Title: NADH dehydrogenase [ubiquinone] 1 beta subcomplex subunit 8, mitochondrial (NDUFB8), Bos taurus

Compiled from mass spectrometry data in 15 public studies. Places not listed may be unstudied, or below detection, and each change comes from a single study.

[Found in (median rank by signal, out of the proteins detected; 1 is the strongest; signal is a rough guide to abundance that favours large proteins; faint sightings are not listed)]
• skeletal muscle	no. 400 of 940 (1 study)
• sperm	no. 550 of 1700 (3 studies, 340 to 900)
• arcuate nucleus	no. 880 of 4300 (1 study)
• testis	no. 1000 of 4400 (1 study)
• kidney	no. 1300 of 5200 (1 study)
• cumulus cells	no. 1100 of 2100 (1 study)
• rumen epithelium	no. 1300 of 3000 (1 study)
• blastocyst	no. 1400 of 2300 (1 study)
• anterior pituitary	no. 1900 of 3800 (1 study)
• granulosa cells	no. 2700 of 4100 (1 study)

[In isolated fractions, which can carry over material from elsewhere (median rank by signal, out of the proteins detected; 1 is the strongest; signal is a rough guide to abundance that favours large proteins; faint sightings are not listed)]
• heart, mitochondria	no. 98 of 3500 (1 study)
• rod outer segments, membranes	no. 870 of 2900 (1 study)

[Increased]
• primary bovine myoblast lines derived from skeletal muscle and expanded in culture; conventional differentiation medium vs undifferentiated myoblasts in myoblast medium: 1.9x (n=2)